Title: Danio rerio ddx6 RNA helicase

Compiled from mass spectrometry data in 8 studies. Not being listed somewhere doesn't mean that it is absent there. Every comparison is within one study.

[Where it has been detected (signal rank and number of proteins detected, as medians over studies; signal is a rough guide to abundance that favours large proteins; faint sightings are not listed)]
- PAC2 cells [#230 of 6400 (1 study)]
- embryo [#920 of 3800 (3 studies, 900 to 3500)]
- atrium [#1500 of 5300 (1 study)]
- larval trunk [#1700 of 5700 (1 study)]
- larva [#1800 of 6000 (1 study)]
- ventricle [#1700 of 5000 (1 study)]
- eye [#1800 of 2700 (1 study)]

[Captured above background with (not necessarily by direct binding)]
- BONCAT (DBCO-agarose click) pull-downs from whole zebrafish larvae | AHA-labeled (12 h, day) vs unlabeled control | 5x (n=3)